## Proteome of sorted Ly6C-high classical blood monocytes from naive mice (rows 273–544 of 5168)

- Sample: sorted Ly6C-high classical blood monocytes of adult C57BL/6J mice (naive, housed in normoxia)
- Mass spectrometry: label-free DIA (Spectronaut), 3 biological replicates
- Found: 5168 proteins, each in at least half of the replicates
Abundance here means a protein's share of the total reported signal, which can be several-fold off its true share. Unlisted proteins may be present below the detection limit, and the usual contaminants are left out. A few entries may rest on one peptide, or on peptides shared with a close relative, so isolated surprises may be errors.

- Dhx9 ATP-dependent RNA helicase A: 0.037%
- Rpl26 Large ribosomal subunit protein uL24: 0.037%
- Fn1 Fibronectin: 0.037%
- Ddost Dolichyl-diphosphooligosaccharide--protein glycosyltransferase 48 kDa subunit: 0.037%
- Cct2 T-complex protein 1 subunit beta: 0.036%
- Snrpd2 Small nuclear ribonucleoprotein Sm D2: 0.036%
- Nme1 Nucleoside diphosphate kinase A: 0.036%
- Psma4 Proteasome subunit alpha type-4: 0.036%
- Ywhag 14-3-3 protein gamma: 0.036%
- Rnh1 Ribonuclease inhibitor: 0.036%
- Cyba Cytochrome b-245 light chain: 0.036%
- Lgals1 Galectin-1: 0.036%
- Gnb2 Guanine nucleotide-binding protein G(I)/G(S)/G(T) subunit beta-2: 0.036%
- Sarnp SAP domain-containing ribonucleoprotein: 0.036%
- Stmn1 Stathmin: 0.036%
- Gsr Glutathione reductase, mitochondrial: 0.036%
- Rpn1 Dolichyl-diphosphooligosaccharide--protein glycosyltransferase subunit 1: 0.035%
- Ifi205a Interferon-activable protein 205-A: 0.035%
- Rcc2 Protein RCC2: 0.035%
- Prpf19 Pre-mRNA-processing factor 19: 0.035%
- Bin2 Bridging integrator 2: 0.035%
- Lasp1 LIM and SH3 domain protein 1: 0.035%
- Eef1d Elongation factor 1-delta: 0.034%
- Pgam1 Phosphoglycerate mutase 1: 0.034%
- Rplp1 Large ribosomal subunit protein P1: 0.034%
- Phb1 Prohibitin 1: 0.034%
- Phb2 Prohibitin-2: 0.034%
- Uba1 Ubiquitin-like modifier-activating enzyme 1: 0.034%
- Pnp Purine nucleoside phosphorylase: 0.034%
- Prdx6 Peroxiredoxin-6: 0.034%
- Idh2 Isocitrate dehydrogenase [NADP], mitochondrial: 0.034%
- Smu1 WD40 repeat-containing protein SMU1: 0.034%
- Naga Alpha-N-acetylgalactosaminidase: 0.033%
- Fgb Fibrinogen beta chain: 0.033%
- Rpl5 Large ribosomal subunit protein uL18: 0.033%
- Stx7 Syntaxin-7: 0.033%
- Gdi2 Rab GDP dissociation inhibitor beta: 0.033%
- Ranbp1 Ran-specific GTPase-activating protein: 0.033%
- Anp32a Acidic leucine-rich nuclear phosphoprotein 32 family member A: 0.033%
- Lta4h Leukotriene A-4 hydrolase: 0.033%
- Prkcd Protein kinase C delta type: 0.033%
- Prkcsh Glucosidase 2 subunit beta: 0.033%
- Prdx2 Peroxiredoxin-2: 0.033%
- Rpn2 Dolichyl-diphosphooligosaccharide--protein glycosyltransferase subunit 2: 0.032%
- Erh Enhancer of rudimentary homolog: 0.032%
- Atp1a3 Sodium/potassium-transporting ATPase subunit alpha-3: 0.032%
- Lrrc59 Leucine-rich repeat-containing protein 59: 0.032%
- Rpl37a Large ribosomal subunit protein eL43: 0.032%
- Gsn Gelsolin: 0.032%
- Mtatp8 ATP synthase F(0) complex subunit 8: 0.032%
- Ass1 Argininosuccinate synthase: 0.032%
- Rab8a Ras-related protein Rab-8A: 0.032%
- Atp5f1d ATP synthase F(1) complex subunit delta, mitochondrial: 0.032%
- Psma7 Proteasome subunit alpha type-7: 0.031%
- Cbx3 Chromobox protein homolog 3: 0.031%
- Ncf2 Neutrophil cytosol factor 2: 0.031%
- Cdc42 Cell division control protein 42 homolog: 0.031%
- Fubp1 Far upstream element-binding protein 1: 0.031%
- Fus RNA-binding protein FUS: 0.031%
- Ap1b1 AP-1 complex subunit beta-1: 0.031%
- Ybx1 Y-box-binding protein 1: 0.031%
- Tardbp TAR DNA-binding protein 43: 0.031%
- Stip1 Stress-induced-phosphoprotein 1: 0.03%
- Alyref THO complex subunit 4: 0.03%
- Tln2 Talin-2: 0.03%
- Sf3b3 Splicing factor 3B subunit 3: 0.03%
- Ndufa4 Cytochrome c oxidase subunit NDUFA4: 0.03%
- Rttn Rotatin: 0.03%
- Rpl9 Large ribosomal subunit protein uL6: 0.029%
- Cct3 T-complex protein 1 subunit gamma: 0.029%
- Alx1 ALX homeobox protein 1: 0.029%
- Elane Neutrophil elastase: 0.029%
- Sub1 Activated RNA polymerase II transcriptional coactivator p15: 0.029%
- Cmpk1 UMP-CMP kinase: 0.029%
- Septin9 Septin-9: 0.029%
- Hcls1 Hematopoietic lineage cell-specific protein: 0.029%
- Psma6 Proteasome subunit alpha type-6: 0.029%
- Sp100 Nuclear autoantigen Sp-100: 0.029%
- Cox7a2 Cytochrome c oxidase subunit 7A2, mitochondrial: 0.029%
- Pa2g4 Proliferation-associated protein 2G4: 0.029%
- Rab1a Ras-related protein Rab-1A: 0.028%
- Ddb1 DNA damage-binding protein 1: 0.028%
- Actg1 Actin, cytoplasmic 2: 0.028%
- Arpc2 Actin-related protein 2/3 complex subunit 2: 0.028%
- Rrbp1 Ribosome-binding protein 1: 0.028%
- Park7 Parkinson disease protein 7 homolog: 0.028%
- Cct6a T-complex protein 1 subunit zeta: 0.028%
- Hnrnpul2 Heterogeneous nuclear ribonucleoprotein U-like protein 2: 0.028%
- Snd1 Staphylococcal nuclease domain-containing protein 1: 0.028%
- Rpl35a Large ribosomal subunit protein eL33: 0.028%
- Pygm Glycogen phosphorylase, muscle form: 0.028%
- S100a9 Protein S100-A9: 0.028%
- Api5 Apoptosis inhibitor 5: 0.028%
- Cmtm7 CKLF-like MARVEL transmembrane domain-containing protein 7: 0.028%
- Atp5mk ATP synthase F(0) complex subunit k, mitochondrial: 0.028%
- Akr1b1 Aldo-keto reductase family 1 member B1: 0.028%
- Cndp2 Cytosolic non-specific dipeptidase: 0.028%
- Atp5me ATP synthase F(0) complex subunit e, mitochondrial: 0.028%
- Ahcy Adenosylhomocysteinase: 0.028%
- Fen1 Flap endonuclease 1: 0.027%
- Atic Bifunctional purine biosynthesis protein ATIC: 0.027%
- Capg Macrophage-capping protein: 0.027%
- Rtn4 Reticulon-4: 0.027%
- Vps52 Vacuolar protein sorting-associated protein 52 homolog: 0.027%
- Dek Protein DEK: 0.027%
- Phgdh D-3-phosphoglycerate dehydrogenase: 0.027%
- Rbm3 RNA-binding protein 3: 0.027%
- U2af1 Splicing factor U2AF 35 kDa subunit: 0.027%
- Pygl Glycogen phosphorylase, liver form: 0.027%
- Snrpd1 Small nuclear ribonucleoprotein Sm D1: 0.027%
- Lims1 LIM and senescent cell antigen-like-containing domain protein 1: 0.027%
- Vapa Vesicle-associated membrane protein-associated protein A: 0.027%
- Cox6b1 Cytochrome c oxidase subunit 6B1: 0.026%
- Rpl34 Large ribosomal subunit protein eL34: 0.026%
- B2m Beta-2-microglobulin: 0.026%
- Eif3l Eukaryotic translation initiation factor 3 subunit L: 0.026%
- Eif2s1 Eukaryotic translation initiation factor 2 subunit 1: 0.026%
- Tufm Elongation factor Tu, mitochondrial: 0.026%
- Ehd4 EH domain-containing protein 4: 0.026%
- Etfa Electron transfer flavoprotein subunit alpha, mitochondrial: 0.026%
- Hbb-b1 Hemoglobin subunit beta-1: 0.026%
- Rpl29 Large ribosomal subunit protein eL29: 0.026%
- Hk3 Hexokinase-3: 0.026%
- Glud1 Glutamate dehydrogenase 1, mitochondrial: 0.026%
- Wipf1 WAS/WASL-interacting protein family member 1: 0.026%
- Tcp1 T-complex protein 1 subunit alpha: 0.026%
- Itga2b Integrin alpha-IIb: 0.026%
- Psme1 Proteasome activator complex subunit 1: 0.026%
- Atp1a1 Sodium/potassium-transporting ATPase subunit alpha-1: 0.026%
- Rbm39 RNA-binding protein 39: 0.026%
- Habp2 Factor VII-activating protease: 0.025%
- Cpsf6 Cleavage and polyadenylation specificity factor subunit 6: 0.025%
- Hpse Heparanase: 0.025%
- Ppp1ca Serine/threonine-protein phosphatase PP1-alpha catalytic subunit: 0.025%
- Dars1 Aspartate--tRNA ligase, cytoplasmic: 0.025%
- Fmnl1 Formin-like protein 1: 0.025%
- Myo1g Unconventional myosin-Ig: 0.025%
- Rsu1 Ras suppressor protein 1: 0.025%
- Ptprc Receptor-type tyrosine-protein phosphatase C: 0.025%
- Serbp1 SERPINE1 mRNA-binding protein 1: 0.025%
- Atp6v1b2 V-type proton ATPase subunit B, brain isoform: 0.025%
- Ewsr1 RNA-binding protein EWS: 0.025%
- Tra2b Transformer-2 protein homolog beta: 0.025%
- Rps11 Small ribosomal subunit protein uS17: 0.025%
- Actn1 Alpha-actinin-1: 0.025%
- Tpi1 Triosephosphate isomerase: 0.025%
- Cct4 T-complex protein 1 subunit delta: 0.025%
- Cyrib CYFIP-related Rac1 interactor B: 0.025%
- Pcna Proliferating cell nuclear antigen: 0.025%
- Mcm3 DNA replication licensing factor MCM3: 0.025%
- Mapk3 Mitogen-activated protein kinase 3: 0.025%
- Mif Macrophage migration inhibitory factor: 0.024%
- Ganab Neutral alpha-glucosidase AB: 0.024%
- Pabpn1 Polyadenylate-binding protein 2: 0.024%
- Mapkapk3 MAP kinase-activated protein kinase 3: 0.024%
- Apoe Apolipoprotein E: 0.024%
- Vcl Vinculin: 0.024%
- Arf3/Arf1 ADP-ribosylation factor 3: 0.024%
- Sumo3 Small ubiquitin-related modifier 3: 0.024%
- Atp5if1 ATPase inhibitor, mitochondrial: 0.024%
- Mogs Mannosyl-oligosaccharide glucosidase: 0.024%
- Slc4a1 Band 3 anion transport protein: 0.024%
- Eif4a3 Eukaryotic initiation factor 4A-III: 0.024%
- Usp5 Ubiquitin carboxyl-terminal hydrolase 5: 0.024%
- Idh3a Isocitrate dehydrogenase [NAD] subunit alpha, mitochondrial: 0.024%
- Esyt2 Extended synaptotagmin-2: 0.024%
- Tpd52 Tumor protein D52: 0.023%
- Lyn Tyrosine-protein kinase Lyn: 0.023%
- Aldoc Fructose-bisphosphate aldolase C: 0.023%
- Hexa Beta-hexosaminidase subunit alpha: 0.023%
- Ctbp1 C-terminal-binding protein 1: 0.023%
- Arcn1 Coatomer subunit delta: 0.023%
- Copb1 Coatomer subunit beta: 0.023%
- Rab27a Ras-related protein Rab-27A: 0.023%
- Dennd5a DENN domain-containing protein 5A: 0.023%
- Ruvbl2 RuvB-like 2: 0.023%
- Anp32e Acidic leucine-rich nuclear phosphoprotein 32 family member E: 0.023%
- Fermt3 Fermitin family homolog 3: 0.023%
- Mybbp1a Myb-binding protein 1A: 0.023%
- Dhx15 ATP-dependent RNA helicase DHX15: 0.023%
- Rps24 Small ribosomal subunit protein eS24: 0.023%
- Rpl28 Large ribosomal subunit protein eL28: 0.023%
- Dync1h1 Cytoplasmic dynein 1 heavy chain 1: 0.022%
- Cct5 T-complex protein 1 subunit epsilon: 0.022%
- Rpl18a Large ribosomal subunit protein eL20: 0.022%
- Hspa1b/Hspa1a Heat shock 70 kDa protein 1B: 0.022%
- Rpl39 Large ribosomal subunit protein eL39: 0.022%
- Eif3h Eukaryotic translation initiation factor 3 subunit H: 0.022%
- Uqcrfs1 Cytochrome b-c1 complex subunit Rieske, mitochondrial: 0.022%
- Eif3a Eukaryotic translation initiation factor 3 subunit A: 0.022%
- Trex1 Three-prime repair exonuclease 1: 0.022%
- Snrpa U1 small nuclear ribonucleoprotein A: 0.022%
- Ptbp3 Polypyrimidine tract-binding protein 3: 0.022%
- Cct7 T-complex protein 1 subunit eta: 0.022%
- Ppp2r1a Serine/threonine-protein phosphatase 2A 65 kDa regulatory subunit A alpha isoform: 0.022%
- Myo1f Unconventional myosin-If: 0.022%
- Eif3c Eukaryotic translation initiation factor 3 subunit C: 0.022%
- Snrpa1 U2 small nuclear ribonucleoprotein A': 0.022%
- Atp2a3 Sarcoplasmic/endoplasmic reticulum calcium ATPase 3: 0.021%
- Srsf6 Serine/arginine-rich splicing factor 6: 0.021%
- Itgam Integrin alpha-M: 0.021%
- Shmt2 Serine hydroxymethyltransferase, mitochondrial: 0.021%
- Gpi Glucose-6-phosphate isomerase: 0.021%
- Canx Calnexin: 0.021%
- Aldh9a1 4-trimethylaminobutyraldehyde dehydrogenase: 0.021%
- Psmb1 Proteasome subunit beta type-1: 0.021%
- Rps23 Small ribosomal subunit protein uS12: 0.021%
- Sf3b1 Splicing factor 3B subunit 1: 0.021%
- Ddx21 Nucleolar RNA helicase 2: 0.021%
- Ube2n Ubiquitin-conjugating enzyme E2 N: 0.021%
- Septin2 Septin-2: 0.021%
- Idh1 Isocitrate dehydrogenase [NADP] cytoplasmic: 0.021%
- Psma5 Proteasome subunit alpha type-5: 0.021%
- Nasp Nuclear autoantigenic sperm protein: 0.021%
- Gsto1 Glutathione S-transferase omega-1: 0.021%
- Nucb1 Nucleobindin-1: 0.021%
- Sri Sorcin: 0.021%
- Atp5mf ATP synthase F(0) complex subunit f, mitochondrial: 0.021%
- Elmo1 Engulfment and cell motility protein 1: 0.02%
- Rbbp4 Histone-binding protein RBBP4: 0.02%
- Coro7 Coronin-7: 0.02%
- Rpl10 Large ribosomal subunit protein uL16: 0.02%
- Adss1 Adenylosuccinate synthetase isozyme 1: 0.02%
- Atp6v1g1 V-type proton ATPase subunit G 1: 0.02%
- Hadhb Trifunctional enzyme subunit beta, mitochondrial: 0.02%
- Grb2 Growth factor receptor-bound protein 2: 0.02%
- Vars1 Valine--tRNA ligase: 0.02%
- Fau Ubiquitin-like FUBI-ribosomal protein eS30 fusion protein: 0.02%
- Stat1 Signal transducer and activator of transcription 1: 0.02%
- Snx5 Sorting nexin-5: 0.02%
- Psma2 Proteasome subunit alpha type-2: 0.02%
- Hsd17b10 3-hydroxyacyl-CoA dehydrogenase type-2: 0.02%
- Rab11fip1 Rab11 family-interacting protein 1: 0.02%
- Src Proto-oncogene tyrosine-protein kinase Src: 0.02%
- Atp6v0d1 V-type proton ATPase subunit d 1: 0.02%
- Plp2 Proteolipid protein 2: 0.02%
- Cdc37 Hsp90 co-chaperone Cdc37: 0.02%
- Pnkp Bifunctional polynucleotide phosphatase/kinase: 0.02%
- Hp1bp3 Heterochromatin protein 1-binding protein 3: 0.02%
- Mthfd1l Monofunctional C1-tetrahydrofolate synthase, mitochondrial: 0.02%
- Cybb NADPH oxidase 2: 0.019%
- Atp2a2 Sarcoplasmic/endoplasmic reticulum calcium ATPase 2: 0.019%
- Ugt1a7 UDP-glucuronosyltransferase 1A7: 0.019%
- Dpy30 Protein dpy-30 homolog: 0.019%
- Pdha1 Pyruvate dehydrogenase E1 component subunit alpha, somatic form, mitochondrial: 0.019%
- Acin1 Apoptotic chromatin condensation inducer in the nucleus: 0.019%
- Rpl21 Large ribosomal subunit protein eL21: 0.019%
- Arhgef1 Rho guanine nucleotide exchange factor 1: 0.019%
- Kif14 Kinesin-like protein KIF14: 0.019%
- Nherf1 Na(+)/H(+) exchange regulatory cofactor NHE-RF1: 0.019%
- Itgal Integrin alpha-L: 0.019%
- Hint1 Adenosine 5'-monophosphoramidase HINT1: 0.019%
- Supt16h FACT complex subunit SPT16: 0.019%
- Copa Coatomer subunit alpha: 0.019%
- Rnpep Aminopeptidase B: 0.019%
- Esd S-formylglutathione hydrolase: 0.019%
- Septin7 Septin-7: 0.019%
- Dr1 Protein Dr1: 0.019%
- Stk10 Serine/threonine-protein kinase 10: 0.019%
- Atp5f1c ATP synthase F(1) complex subunit gamma, mitochondrial: 0.019%
- Pebp1 Phosphatidylethanolamine-binding protein 1: 0.019%
- Cars1 Cysteine--tRNA ligase, cytoplasmic: 0.019%
- Atxn10 Ataxin-10: 0.019%
- Nudt21 Cleavage and polyadenylation specificity factor subunit 5: 0.019%
- Sdha Succinate dehydrogenase [ubiquinone] flavoprotein subunit, mitochondrial: 0.019%
- Myo5b Unconventional myosin-Vb: 0.019%
- Ostf1 Osteoclast-stimulating factor 1: 0.019%
- Mcm6 DNA replication licensing factor MCM6: 0.019%
- Copb2 Coatomer subunit beta': 0.018%
- Tor1aip1 Torsin-1A-interacting protein 1: 0.018%
- H2-D1 H-2 class I histocompatibility antigen, D-B alpha chain: 0.018%
- Nudc Nuclear migration protein nudC: 0.018%